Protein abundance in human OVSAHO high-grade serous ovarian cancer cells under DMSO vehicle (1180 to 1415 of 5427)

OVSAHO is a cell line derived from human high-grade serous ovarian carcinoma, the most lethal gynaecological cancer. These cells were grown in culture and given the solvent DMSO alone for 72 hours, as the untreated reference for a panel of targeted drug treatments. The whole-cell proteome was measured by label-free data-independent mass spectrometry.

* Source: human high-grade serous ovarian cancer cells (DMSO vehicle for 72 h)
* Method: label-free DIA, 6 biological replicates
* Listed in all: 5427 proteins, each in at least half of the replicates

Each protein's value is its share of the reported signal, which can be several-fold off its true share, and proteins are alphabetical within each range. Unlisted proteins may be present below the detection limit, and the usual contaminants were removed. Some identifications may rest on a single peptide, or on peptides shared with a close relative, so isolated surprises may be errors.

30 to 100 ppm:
gene name,protein id,protein
ABCF1,Q8NE71,ATP-binding cassette sub-family F member 1
ACADSB,P45954,"Short/branched chain specific acyl-CoA dehydrogenase, mitochondrial"
ACADVL,P49748,"Very long-chain specific acyl-CoA dehydrogenase, mitochondrial"
ACBD3,Q9H3P7,Golgi resident protein GCP60
ACIN1,Q9UKV3,Apoptotic chromatin condensation inducer in the nucleus
ACTR1A,P61163,Alpha-centractin
ACTR2,P61160,Actin-related protein 2
ADISSP,Q9GZN8,Adipose-secreted signaling protein
AKR1A1,P14550,Aldo-keto reductase family 1 member A1
AKR7A2,O43488,Aflatoxin B1 aldehyde reductase member 2
ANO10,Q9NW15,Anoctamin-10
AP3S1,Q92572,AP-3 complex subunit sigma-1
APOOL,Q6UXV4,MICOS complex subunit MIC27
ARF5,P84085,ADP-ribosylation factor 5
ARHGAP1,Q07960,Rho GTPase-activating protein 1
ARL8B,Q9NVJ2,ADP-ribosylation factor-like protein 8B
ARPC2,O15144,Actin-related protein 2/3 complex subunit 2
ARPP19,P56211,cAMP-regulated phosphoprotein 19
ATP1B1,P05026,Sodium/potassium-transporting ATPase subunit beta-1
ATP2A2,P16615,Sarcoplasmic/endoplasmic reticulum calcium ATPase 2
ATP2B1,P20020,Plasma membrane calcium-transporting ATPase 1
ATPAF1,Q5TC12,ATP synthase mitochondrial F1 complex assembly factor 1
BACC1,Q8IXM2,BPTF-associated chromatin complex component 1
BECN1,Q14457,Beclin-1
BLMH,Q13867,Bleomycin hydrolase
BLVRA,P53004,Biliverdin reductase A
BOP1,Q14137,Ribosome biogenesis protein BOP1
BTF3L4,Q96K17,Transcription factor BTF3 homolog 4
BZW2,Q9Y6E2,eIF5-mimic protein 1
C11orf68,Q9H3H3,UPF0696 protein C11orf68
C19orf53,Q9UNZ5,Leydig cell tumor 10 kDa protein homolog
CAT,P04040,Catalase
CC2D1A,Q6P1N0,Coiled-coil and C2 domain-containing protein 1A
CCAR2,Q8N163,Cell cycle and apoptosis regulator protein 2
CD2BP2,O95400,CD2 antigen cytoplasmic tail-binding protein 2
CDC123,O75794,Translation initiation factor eIF2 assembly protein
CENPF,P49454,Centromere protein F
CEPT1,Q9Y6K0,Choline/ethanolaminephosphotransferase 1
CHMP6,Q96FZ7,Charged multivesicular body protein 6
CIAPIN1,Q6FI81,Anamorsin
CLEC4M,Q9H2X3,C-type lectin domain family 4 member M
CNBP,P62633,CCHC-type zinc finger nucleic acid binding protein
COPE,O14579,Coatomer subunit epsilon
COX20,Q5RI15,"Cytochrome c oxidase assembly protein COX20, mitochondrial"
CPS1,P31327,"Carbamoyl-phosphate synthase [ammonia], mitochondrial"
CRTC1,Q6UUV9,CREB-regulated transcription coactivator 1
CTNNBL1,Q8WYA6,Beta-catenin-like protein 1
CTSZ,Q9UBR2,Cathepsin Z
DDX27,Q96GQ7,Probable ATP-dependent RNA helicase DDX27
DDX42,Q86XP3,ATP-dependent RNA helicase DDX42
DDX6,P26196,Probable ATP-dependent RNA helicase DDX6
DHCR24,Q15392,Delta(24)-sterol reductase
DIAPH1,O60610,Protein diaphanous homolog 1
DLST,P36957,"Dihydrolipoyllysine-residue succinyltransferase component of 2-oxoglutarate dehydrogenase complex, mitochondrial"
DNAJB6,O75190,DnaJ homolog subfamily B member 6
DNAJC19,Q96DA6,Mitochondrial import inner membrane translocase subunit TIM14
DNAJC8,O75937,DnaJ homolog subfamily C member 8
DNMT1,P26358,DNA (cytosine-5)-methyltransferase 1
DPY30,Q9C005,Protein dpy-30 homolog
DXO,O77932,Decapping and exoribonuclease protein
EFHD2,Q96C19,EF-hand domain-containing protein D2
EIF2A,Q9BY44,Eukaryotic translation initiation factor 2A
EIF3D,O15371,Eukaryotic translation initiation factor 3 subunit D
EIF3E,P60228,Eukaryotic translation initiation factor 3 subunit E
EIF4EBP1,Q13541,Eukaryotic translation initiation factor 4E-binding protein 1
EIF4G2,P78344,Eukaryotic translation initiation factor 4 gamma 2
EPB41L2,O43491,Band 4.1-like protein 2
ERH,P84090,Enhancer of rudimentary homolog
ERLIN2,O94905,Erlin-2
FAH,P16930,Fumarylacetoacetase
FANCD2,Q9BXW9,Fanconi anemia group D2 protein
FDPS,P14324,Farnesyl pyrophosphate synthase
FTH1,P02794,Ferritin heavy chain
GCFC2,P16383,Intron Large complex component GCFC2
GORASP2,Q9H8Y8,Golgi reassembly-stacking protein 2
GRHPR,Q9UBQ7,Glyoxylate reductase/hydroxypyruvate reductase
GSTK1,Q9Y2Q3,Glutathione S-transferase kappa 1
GTPBP4,Q9BZE4,GTP-binding protein 4
H1-10,Q92522,Histone H1.10
HADH,Q16836,"Hydroxyacyl-coenzyme A dehydrogenase, mitochondrial"
HADHA,P40939,"Trifunctional enzyme subunit alpha, mitochondrial"
HCCS,P53701,Holocytochrome c-type synthase
HDLBP,Q00341,Vigilin
HEBP2,Q9Y5Z4,Heme-binding protein 2
HIBADH,P31937,"3-hydroxyisobutyrate dehydrogenase, mitochondrial"
HSPG2,P98160,Basement membrane-specific heparan sulfate proteoglycan core protein
HSPH1,Q92598,Heat shock protein 105 kDa
IDE,P14735,Insulin-degrading enzyme
IDH2,P48735,"Isocitrate dehydrogenase [NADP], mitochondrial"
IDH3A,P50213,"Isocitrate dehydrogenase [NAD] subunit alpha, mitochondrial"
IGBP1,P78318,Immunoglobulin-binding protein 1
IK,Q13123,Protein Red
INF2,Q27J81,Inverted formin-2
IPO7,O95373,Importin-7
ITPA,Q9BY32,Inosine triphosphate pyrophosphatase
JPT1,Q9UK76,Jupiter microtubule associated homolog 1
JPT2,Q9H910,Jupiter microtubule associated homolog 2
KARS1,Q15046,Lysine--tRNA ligase
KCTD12,Q96CX2,BTB/POZ domain-containing protein KCTD12
KIF5A,Q12840,Kinesin heavy chain isoform 5A
KPNA6,O60684,Importin subunit alpha-7
KTN1,Q86UP2,Kinectin
LAMA5,O15230,Laminin subunit alpha-5
LAMB1,P07942,Laminin subunit beta-1
LAMB2,P55268,Laminin subunit beta-2
LAMTOR5,O43504,Ragulator complex protein LAMTOR5
LPP,Q93052,Lipoma-preferred partner
LRRFIP1,Q32MZ4,Leucine-rich repeat flightless-interacting protein 1
LYPLA1,O75608,Acyl-protein thioesterase 1
MAGOH/MAGOHB,P61326,Protein mago nashi homolog
MAPK1,P28482,Mitogen-activated protein kinase 1
MCCC2,Q9HCC0,"Methylcrotonoyl-CoA carboxylase beta chain, mitochondrial"
MCM4,P33991,DNA replication licensing factor MCM4
MEPCE,Q7L2J0,7SK snRNA methylphosphate capping enzyme
MFGE8,Q08431,Lactadherin
MRPL41,Q8IXM3,Large ribosomal subunit protein mL41
MRPL45,Q9BRJ2,Large ribosomal subunit protein mL45
MRPL47,Q9HD33,Large ribosomal subunit protein uL29m
MT-CO2,P00403,Cytochrome c oxidase subunit 2
MTCH2,Q9Y6C9,Mitochondrial carrier homolog 2
MYBBP1A,Q9BQG0,Myb-binding protein 1A
MYO6,Q9UM54,Unconventional myosin-VI
NARF,Q9UHQ1,Nuclear prelamin A recognition factor
NCAPD2,Q15021,Condensin complex subunit 1
NCSTN,Q92542,Nicastrin
NDUFA2,O43678,NADH dehydrogenase [ubiquinone] 1 alpha subcomplex subunit 2
NDUFA8,P51970,NADH dehydrogenase [ubiquinone] 1 alpha subcomplex subunit 8
NDUFB4,O95168,NADH dehydrogenase [ubiquinone] 1 beta subcomplex subunit 4
NDUFB8,O95169,"NADH dehydrogenase [ubiquinone] 1 beta subcomplex subunit 8, mitochondrial"
NDUFS8,O00217,"NADH dehydrogenase [ubiquinone] iron-sulfur protein 8, mitochondrial"
NDUFV1,P49821,"NADH dehydrogenase [ubiquinone] flavoprotein 1, mitochondrial"
NDUFV2,P19404,"NADH dehydrogenase [ubiquinone] flavoprotein 2, mitochondrial"
NFKB2,Q00653,Nuclear factor NF-kappa-B p100 subunit
NOP16,Q9Y3C1,Nucleolar protein 16
NOP56,O00567,Nucleolar protein 56
NPM3,O75607,Nucleoplasmin-3
NUCB2,P80303,Nucleobindin-2
PABPN1,Q86U42,Polyadenylate-binding protein 2
PAFAH1B1,P43034,Platelet-activating factor acetylhydrolase IB subunit beta
PBDC1,Q9BVG4,Protein PBDC1
PCCB,P05166,"Propionyl-CoA carboxylase beta chain, mitochondrial"
PCMT1,P22061,Protein-L-isoaspartate(D-aspartate) O-methyltransferase
PDCD6,O75340,Programmed cell death protein 6
PDIA5,Q14554,Protein disulfide-isomerase A5
PDLIM1,O00151,PDZ and LIM domain protein 1
PDLIM7,Q9NR12,PDZ and LIM domain protein 7
PDXK,O00764,Pyridoxal kinase
PEA15,Q15121,Astrocytic phosphoprotein PEA-15
PITPNB,P48739,Phosphatidylinositol transfer protein beta isoform
PLOD3,O60568,Multifunctional procollagen lysine hydroxylase and glycosyltransferase LH3
POLE3,Q9NRF9,DNA polymerase epsilon subunit 3
PPID,Q08752,Peptidyl-prolyl cis-trans isomerase D
PPIL1,Q9Y3C6,Peptidyl-prolyl cis-trans isomerase-like 1
PPP1CC,P36873,Serine/threonine-protein phosphatase PP1-gamma catalytic subunit
PPP3R1,P63098,Calcineurin subunit B type 1
PRKACA,P17612,cAMP-dependent protein kinase catalytic subunit alpha
PRKAR2A,P13861,cAMP-dependent protein kinase type II-alpha regulatory subunit
PRKCI,P41743,Protein kinase C iota type
PRPF40A,O75400,Pre-mRNA-processing factor 40 homolog A
PRPF8,Q6P2Q9,Pre-mRNA-processing-splicing factor 8
PRPS2,P11908,Ribose-phosphate pyrophosphokinase 2
PRRC1,Q96M27,Protein PRRC1
PRRC2A,P48634,Protein PRRC2A
PSMB2,P49721,Proteasome subunit beta type-2
PSMB7,Q99436,Proteasome subunit beta type-7
PSMC4,P43686,26S proteasome regulatory subunit 6B
PSMD6,Q15008,26S proteasome non-ATPase regulatory subunit 6
PTGS1,P23219,Prostaglandin G/H synthase 1
PTPA,Q15257,Serine/threonine-protein phosphatase 2A activator
PTRHD1,Q6GMV3,Putative peptidyl-tRNA hydrolase PTRHD1
PYGL,P06737,"Glycogen phosphorylase, liver form"
RAB5B,P61020,Ras-related protein Rab-5B
RABAC1,Q9UI14,Prenylated Rab acceptor protein 1
RANBP2,P49792,E3 SUMO-protein ligase RanBP2
RBM10,P98175,RNA-binding protein 10
RBM26,Q5T8P6,RNA-binding protein 26
RBM28,Q9NW13,RNA-binding protein 28
RBM4,Q9BWF3,RNA-binding protein 4
REPIN1,Q9BWE0,DNA-binding protein REPIN1
RGS10,O43665,Regulator of G-protein signaling 10
RHOG,P84095,Rho-related GTP-binding protein RhoG
ROMO1,P60602,Reactive oxygen species modulator 1
RPN2,P04844,Dolichyl-diphosphooligosaccharide--protein glycosyltransferase subunit 2
RSL24D1,Q9UHA3,Probable ribosome biogenesis protein RLP24
SAMHD1,Q9Y3Z3,Deoxynucleoside triphosphate triphosphohydrolase SAMHD1
SAR1A,Q9NR31,Small COPII coat GTPase SAR1A
SART3,Q15020,"Spliceosome associated factor 3, U4/U6 recycling protein"
SCP2,P22307,Sterol carrier protein 2
SCRIB,Q14160,Protein scribble homolog
SEC13,P55735,Protein SEC13 homolog
SERPINB8,P50452,Serpin B8
SF1,Q15637,Splicing factor 1
SF3A2,Q15428,Splicing factor 3A subunit 2
SH3GL1,Q99961,Endophilin-A2
SLC16A1,P53985,Monocarboxylate transporter 1
SLC25A4,P12235,ADP/ATP translocase 1
SMAP,O00193,Small acidic protein
SMARCB1,Q12824,SWI/SNF-related matrix-associated actin-dependent regulator of chromatin subfamily B member 1
SPCS1,Q9Y6A9,Signal peptidase complex subunit 1
SPR,P35270,Sepiapterin reductase
SRSF5,Q13243,Serine/arginine-rich splicing factor 5
STRAP,Q9Y3F4,Serine-threonine kinase receptor-associated protein
STX7,O15400,Syntaxin-7
SUGT1,Q9Y2Z0,Protein SGT1 homolog
SUPT4H1,P63272,Transcription elongation factor SPT4
SUPT5H,O00267,Transcription elongation factor SPT5
TATDN1,Q6P1N9,Deoxyribonuclease TATDN1
TAX1BP3,O14907,Tax1-binding protein 3
TBL1XR1,Q9BZK7,F-box-like/WD repeat-containing protein TBL1XR1
TECR,Q9NZ01,Very-long-chain enoyl-CoA reductase
TGOLN2,O43493,Trans-Golgi network integral membrane protein 2
TIMM8A,O60220,Mitochondrial import inner membrane translocase subunit Tim8 A
TK1,P04183,"Thymidine kinase, cytosolic"
TMEM126A,Q9H061,Transmembrane protein 126A
TNC,P24821,Tenascin
TNKS1BP1,Q9C0C2,182 kDa tankyrase-1-binding protein
TOMM5,Q8N4H5,Mitochondrial import receptor subunit TOM5 homolog
TOP2B,Q02880,DNA topoisomerase 2-beta
TPP1,O14773,Tripeptidyl-peptidase 1
TPT1,P13693,Translationally-controlled tumor protein
TRMT61B,Q9BVS5,"tRNA (adenine(58)-N(1))-methyltransferase, mitochondrial"
U2SURP,O15042,U2 snRNP-associated SURP motif-containing protein
UBE2E1,P51965,Ubiquitin-conjugating enzyme E2 E1
UBL5,Q9BZL1,Ubiquitin-like protein 5
UGDH,O60701,UDP-glucose 6-dehydrogenase
UQCRC2,P22695,"Cytochrome b-c1 complex subunit 2, mitochondrial"
VBP1,P61758,Prefoldin subunit 3
VKORC1,Q9BQB6,Vitamin K epoxide reductase complex subunit 1
VPS35,Q96QK1,Vacuolar protein sorting-associated protein 35
WASF2,Q9Y6W5,Actin-binding protein WASF2
WBP11,Q9Y2W2,WW domain-binding protein 11
WDR11,Q9BZH6,WD repeat-containing protein 11
WFDC2,Q14508,WAP four-disulfide core domain protein 2
ZFP62,Q8NB50,Zinc finger protein 62 homolog
ZNRD2,O60232,Protein ZNRD2
ZPR1,O75312,Zinc finger protein ZPR1